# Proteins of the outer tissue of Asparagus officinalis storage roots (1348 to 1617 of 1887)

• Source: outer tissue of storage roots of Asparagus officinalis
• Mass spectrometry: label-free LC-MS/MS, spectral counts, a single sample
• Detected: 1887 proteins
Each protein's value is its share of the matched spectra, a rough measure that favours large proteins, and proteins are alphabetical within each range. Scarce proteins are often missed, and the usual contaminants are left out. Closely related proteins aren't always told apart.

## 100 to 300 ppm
• 1150676875 GBF-interacting protein 1-like
• 1150678369 uncharacterized protein LOC109822250 isoform X1
• 1150688885 peptidyl-prolyl cis-trans isomerase NIMA-interacting 4
• 1150692486 alpha,alpha-trehalose-phosphate synthase
• 1150693758 isoleucine--tRNA ligase, cytoplasmic
• 1150701497 beta-galactosidase 5-like
• 1150709066 far upstream element-binding protein 1-like
• 1150713466 ATP-dependent zinc metalloprotease FTSH 8, mitochondrial-like
• 1150713710 subtilisin-like protease SBT1.7
• 1150718141 aminomethyltransferase, mitochondrial
• 1150730245 germin-like protein 5-1
• 1150732396 carotenoid 9,10(9',10')-cleavage dioxygenase
• 1150733609 5'-methylthioadenosine/S-adenosylhomocysteine nucleosidase 2-like, partial
• 1150734074 SAM50-like protein SPAC17C9.06
• 1150741740 5-oxoprolinase
• 1150743797 abscisic stress-ripening protein 2-like
• 1150744070 phosphoribosylamine--glycine ligase
• 1150746180 tobamovirus multiplication protein 2A
• 1150747073 mitochondrial import receptor subunit TOM20-like
• 1150748638 uncharacterized protein LOC109825949

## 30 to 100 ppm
• 1150668507 alcohol dehydrogenase 1B
• 1150668541 probable inactive purple acid phosphatase 2
• 1150668797 probable 2-oxoacid dependent dioxygenase
• 1150669290 protein WEAK CHLOROPLAST MOVEMENT UNDER BLUE LIGHT 1-like
• 1150669443 phospholipase A-2-activating protein
• 1150670214 polygalacturonase inhibitor-like
• 1150670465 lipoxygenase 6, chloroplastic
• 1150671163 phosphoribosylformylglycinamidine cyclo-ligase, chloroplastic/mitochondrial
• 1150672082 protein-lysine N-methyltransferase mettl10
• 1150672122 uncharacterized protein OsI_027940-like
• 1150672371 vacuolar protein sorting-associated protein 26A-like
• 1150672373 golgin candidate 6-like
• 1150672852 uncharacterized protein LOC109823175
• 1150674057 3-methyl-2-oxobutanoate hydroxymethyltransferase 1, mitochondrial-like
• 1150674278 hexokinase-2-like, partial
• 1150675604 beta-glucosidase 12-like
• 1150675891 protein MEMO1
• 1150675905 triphosphate tunel metalloenzyme 3
• 1150676031 protein FLX-like 2
• 1150676331 DEAD-box ATP-dependent RNA helicase 56-like
• 1150676465 ketol-acid reductoisomerase, chloroplastic
• 1150676477 AP-1 complex subunit mu-2-like
• 1150676514 1-aminocyclopropane-1-carboxylate oxidase 1-like
• 1150676777 ras-related protein RABB1c-like
• 1150676901 RPM1-interacting protein 4-like
• 1150677135 60S ribosomal protein L7-2-like
• 1150678346 heterogeneous nuclear ribonucleoprotein R
• 1150678717 ER membrane protein complex subunit 2-A-like
• 1150679414 uncharacterized protein LOC109826129
• 1150679590 serine hydroxymethyltransferase 3, chloroplastic isoform X1
• 1150679843 serine/threonine-protein phosphatase PP2A-1 catalytic subunit-like
• 1150680424 uncharacterized protein LOC109828862
• 1150680608 uncharacterized protein LOC109828931 isoform X1
• 1150680912 protein CROWDED NUCLEI 1-like isoform X1
• 1150681447 uncharacterized protein LOC109829181
• 1150681544 peptidyl-prolyl cis-trans isomerase CYP20-1-like isoform X1
• 1150681675 aspartic proteinase oryzasin-1-like
• 1150682510 LIM domain-containing protein WLIM2b-like
• 1150683499 LETM1 and EF-hand domain-containing protein 1, mitochondrial-like
• 1150683560 uncharacterized protein LOC109830183
• 1150683619 2-dehydro-3-deoxyphosphooctonate aldolase-like
• 1150683819 probable 26S proteasome non-ATPase regulatory subunit 3
• 1150684671 putative bifunctional dihydrofolate reductase-thymidylate synthase
• 1150684764 TPD1 protein homolog 1-like
• 1150685100 uncharacterized protein LOC109830729 isoform X1
• 1150685290 probable protein phosphatase 2C 11
• 1150686089 isocitrate dehydrogenase
• 1150686115 eukaryotic translation initiation factor 3 subunit A-like, partial
• 1150686439 protein FREE1
• 1150686694 long chain acyl-CoA synthetase 6, peroxisomal-like
• 1150686812 mitochondrial Rho GTPase 1-like
• 1150686966 gamma carbonic anhydrase 1, mitochondrial-like
• 1150687110 peptide methionine sulfoxide reductase B5-like
• 1150687428 glyoxysomal fatty acid beta-oxidation multifunctional protein MFP-a-like isoform X2
• 1150687756 phytochrome A-like
• 1150687902 inactive protein RESTRICTED TEV MOVEMENT 2-like
• 1150687972 pathogenesis-related protein 1-like
• 1150688672 UBP1-associated protein 2B-like, partial
• 1150688816 probable methyltransferase PMT2
• 1150689119 protein CELLULOSE SYNTHASE INTERACTIVE 1-like
• 1150689309 uncharacterized protein LOC109832712
• 1150689754 uncharacterized protein LOC109832861
• 1150690453 haloacid dehalogenase-like hydrolase domain-containing protein At3g48420
• 1150691481 serine/threonine-protein kinase 4-like isoform X1
• 1150691739 protein DETOXIFICATION 40-like
• 1150692490 THO complex subunit 2
• 1150692687 expansin-A10-like
• 1150692839 cystathionine gamma-synthase 1, chloroplastic-like
• 1150693013 alcohol dehydrogenase-like 7
• 1150693030 UDP-glycosyltransferase 85A2-like
• 1150693601 uncharacterized protein LOC109834183
• 1150693788 uncharacterized protein LOC109834240
• 1150694335 stress-associated endoplasmic reticulum protein 2-like
• 1150694599 dicarboxylate transporter 2, chloroplastic-like
• 1150695214 uncharacterized protein LOC109834936
• 1150695448 protein argonaute MEL1-like
• 1150695480 glycine-rich RNA-binding protein 3, mitochondrial-like
• 1150697089 1-aminocyclopropane-1-carboxylate oxidase homolog 1-like
• 1150697636 beta-galactosidase 6 isoform X1
• 1150697680 endoplasmic reticulum metallopeptidase 1
• 1150697814 uncharacterized protein LOC109836339
• 1150697897 uncharacterized protein At1g03900
• 1150698245 sterol 3-beta-glucosyltransferase UGT80A2
• 1150698738 signal recognition particle subunit SRP72-like
• 1150698779 ras-related protein RHN1-like
• 1150699002 nifU-like protein 4, mitochondrial
• 1150699718 uncharacterized protein LOC109837026
• 1150699873 SNARE-interacting protein KEULE
• 1150699954 alpha,alpha-trehalose-phosphate synthase
• 1150700027 proteasome subunit beta type-1
• 1150700169 4-coumarate--CoA ligase-like 1, partial
• 1150700411 uncharacterized protein LOC109837269
• 1150701262 bifunctional L-3-cyanoalanine synthase/cysteine synthase 2, mitochondrial
• 1150701346 calreticulin-3-like
• 1150701392 COP9 signalosome complex subunit 3
• 1150702449 squamous cell carcinoma antigen recognized by T-cells 3 isoform X1
• 1150703658 4-coumarate--CoA ligase-like 1, partial
• 1150703768 chitin elicitor-binding protein-like, partial
• 1150704232 uncharacterized protein LOC109838824
• 1150704423 tubulin-folding cofactor A-like
• 1150704621 expansin-like A2
• 1150705265 uncharacterized protein At5g49945-like
• 1150705333 beta-hexosaminidase 3
• 1150706394 protein PHLOEM PROTEIN 2-LIKE A1-like
• 1150706478 uncharacterized protein LOC109839915
• 1150706869 vesicle transport v-SNARE 11-like isoform X1
• 1150707143 proteasome activator subunit 4
• 1150707897 uncharacterized protein LOC109840411 isoform X1
• 1150707939 plasma membrane ATPase-like isoform X1
• 1150707989 apoptosis-inducing factor homolog B-like
• 1150708041 4-coumarate--CoA ligase 1-like
• 1150708097 mitogen-activated protein kinase kinase 4
• 1150708539 uncharacterized protein LOC109840638
• 1150708566 V-type proton ATPase subunit E-like
• 1150708709 protein SSUH2 homolog
• 1150709001 persulfide dioxygenase ETHE1 homolog, mitochondrial-like isoform X1
• 1150709007 3-hydroxyisobutyryl-CoA hydrolase-like protein 5
• 1150709547 cinnamoyl-CoA reductase 2-like
• 1150709591 pathogenesis-related protein 1-like
• 1150709729 plant UBX domain-containing protein 4-like
• 1150709807 methylthioribose kinase 1
• 1150709810 probable glutamyl endopeptidase, chloroplastic
• 1150709842 protein TIC 21, chloroplastic
• 1150710190 chaperone protein ClpB3, mitochondrial
• 1150710357 ubiquitin receptor RAD23b
• 1150711113 eukaryotic peptide chain release factor subunit 1-3
• 1150711528 uncharacterized protein LOC109841916
• 1150711534 aminoacylase-1
• 1150711566 uncharacterized protein LOC109841938
• 1150711666 oligouridylate-binding protein 1B-like isoform X1
• 1150711796 multiprotein-bridging factor 1a-like, partial
• 1150711814 golgin candidate 5
• 1150712334 phenylalanine--tRNA ligase alpha subunit, cytoplasmic-like isoform X1
• 1150712940 quinone oxidoreductase-like protein 2 homolog
• 1150713049 aldo-keto reductase family 4 member C9-like
• 1150713193 uncharacterized protein At3g49720-like
• 1150713587 V-type proton ATPase catalytic subunit A
• 1150714014 sugar transporter ERD6-like 6
• 1150714144 annexin D4-like
• 1150714767 universal stress protein PHOS34-like
• 1150716064 uncharacterized protein LOC109844061 isoform X1
• 1150716092 ABC transporter F family member 4
• 1150716094 calcyclin-binding protein-like
• 1150716361 THO complex subunit 4D-like isoform X1
• 1150716636 KH domain-containing protein At4g18375
• 1150716644 embryo-specific protein ATS3A-like
• 1150716765 protein ECERIFERUM 26-like
• 1150717777 haloacid dehalogenase-like hydrolase domain-containing protein 3
• 1150717891 putative UDP-rhamnose:rhamnosyltransferase 1
• 1150717988 nuclear pore complex protein NUP50B-like
• 1150718015 dnaJ homolog subfamily B member 13-like isoform X1
• 1150718027 16.0 kDa heat shock protein, peroxisomal
• 1150719150 uncharacterized protein LOC109845318
• 1150719582 uncharacterized protein LOC109845504
• 1150719770 uncharacterized protein LOC109845574
• 1150719873 uncharacterized protein LOC109845617
• 1150720062 HMG-Y-related protein A-like, partial
• 1150720372 UDP-glycosyltransferase 91A1-like
• 1150721066 senescence-specific cysteine protease SAG39-like
• 1150721160 probable polygalacturonase At1g80170
• 1150721188 late embryogenesis abundant protein Lea14-A-like
• 1150721441 polyadenylate-binding protein 3-like
• 1150722656 transketolase, chloroplastic-like
• 1150723284 beta-hexosaminidase 1
• 1150723652 malate dehydrogenase, glyoxysomal-like
• 1150723931 tetratricopeptide repeat protein 38, partial
• 1150724357 dolichyl-diphosphooligosaccharide--protein glycosyltransferase 48 kDa subunit-like
• 1150725039 tropinone reductase homolog At5g06060-like isoform X1
• 1150725102 uncharacterized protein LOC109848332
• 1150725465 guanine nucleotide exchange factor SPIKE 1 isoform X1
• 1150725607 uncharacterized protein LOC109848514
• 1150725802 AMP deaminase-like
• 1150726140 tryptophan--tRNA ligase, cytoplasmic-like
• 1150726183 ADP,ATP carrier protein 1, mitochondrial-like
• 1150726646 T-complex protein 1 subunit beta-like
• 1150726712 gamma-glutamylcyclotransferase 2-3
• 1150726733 exocyst complex component SEC8 isoform X1
• 1150726840 GDP-mannose 4,6 dehydratase 1-like
• 1150728518 hsp70 nucleotide exchange factor fes1-like
• 1150728821 uncharacterized protein LOC109849748
• 1150728970 developmentally-regulated G-protein 3
• 1150729090 ribosome-recycling factor, chloroplastic
• 1150729155 uncharacterized protein LOC109849903
• 1150729600 peroxidase 51-like
• 1150730109 vacuolar protein sorting-associated protein 2 homolog 1-like
• 1150730564 fasciclin-like arabinogalactan protein 12
• 1150730649 alanine--glyoxylate aminotransferase 2 homolog 3, mitochondrial-like
• 1150731086 ER membrane protein complex subunit 1
• 1150731920 acetyl-coenzyme A carboxylase carboxyl transferase subunit alpha, chloroplastic
• 1150732109 uncharacterized protein LOC109851190 isoform X1
• 1150732354 uncharacterized protein LOC109851280 isoform X1
• 1150732460 TBC1 domain family member 8B-like isoform X1
• 1150732531 GTP-binding protein YPTM2
• 1150732585 aminoacyl tRNA synthase complex-interacting multifunctional protein 1
• 1150733056 endoglucanase 10-like
• 1150733296 IAA-alanine resistance protein 1 isoform X1
• 1150734278 putative cytochrome c oxidase subunit 5b-like
• 1150734434 heterogeneous nuclear ribonucleoprotein R-like isoform X1
• 1150734872 vesicle-associated membrane protein 711-like
• 1150734931 ATP sulfurylase 1, chloroplastic-like
• 1150734960 RNA-binding protein 1-like
• 1150735197 NASP-related protein sim3
• 1150735363 probable calcium-binding protein CML49
• 1150735371 protein disulfide isomerase-like 1-5
• 1150735473 ethanolamine-phosphate cytidylyltransferase
• 1150735562 1,2-dihydroxy-3-keto-5-methylthiopentene dioxygenase 2-like
• 1150735608 eukaryotic initiation factor 4A-3
• 1150735754 phosphatase IMPL1, chloroplastic
• 1150735922 tropinone reductase homolog At5g06060-like isoform X3
• 1150736185 mitochondrial import inner membrane translocase subunit TIM50
• 1150736265 probable inactive purple acid phosphatase 1
• 1150736421 inositol-phosphate phosphatase-like
• 1150736573 peroxidase P7-like
• 1150736957 biotin carboxylase 1, chloroplastic
• 1150737232 developmentally-regulated G-protein 2
• 1150738042 probable tocopherol cyclase, chloroplastic
• 1150738474 glyceraldehyde-3-phosphate dehydrogenase GAPCP2, chloroplastic-like
• 1150738669 uncharacterized protein LOC109821672, partial
• 1150739361 universal stress protein PHOS34
• 1150739487 cysteine proteinase inhibitor 1-like
• 1150739576 annexin D5
• 1150740255 coatomer subunit beta'-2-like isoform X1
• 1150741499 serine/threonine-protein phosphatase 6 regulatory subunit 3-like isoform X1
• 1150741845 uncharacterized protein LOC109823134
• 1150741995 ER membrane protein complex subunit 10, partial
• 1150743101 xyloglucan endotransglucosylase/hydrolase protein A-like
• 1150743218 60S ribosomal protein L17-like
• 1150743526 28 kDa ribonucleoprotein, chloroplastic-like
• 1150743637 dihydropyrimidine dehydrogenase (NADP(+)), chloroplastic
• 1150743723 pyruvate kinase 1, cytosolic-like
• 1150744786 carbonyl reductase
• 1150744835 annexin D3-like
• 1150745355 serine carboxypeptidase-like 18
• 1150746061 protein DEK-like isoform X1
• 1150746340 proteasome subunit beta type-5-like
• 1150746466 60S ribosomal protein L3-like
• 1150747079 uncharacterized protein At5g48480
• 1150747243 60S ribosomal protein L32-1
• 1150747302 splicing factor SF3a60 homolog
• 1150747508 protein EARLY-RESPONSIVE TO DEHYDRATION 7, chloroplastic-like
• 1150747510 26S proteasome non-ATPase regulatory subunit 4 homolog
• 1150747830 translocon-associated protein subunit alpha-like
• 1150748084 DNA repair RAD52-like protein 1, mitochondrial
• 1150748106 translin
• 1150748176 alpha-soluble NSF attachment protein-like
• 1150748444 peptidyl-prolyl cis-trans isomerase FKBP15-1-like
• 1150748725 DNA damage-binding protein 1a
• 1150748877 UDP-glucose:glycoprotein glucosyltransferase
• 1150749358 dnaJ homolog subfamily C GRV2 isoform X1
• 1150749786 subtilisin-like protease SBT1.2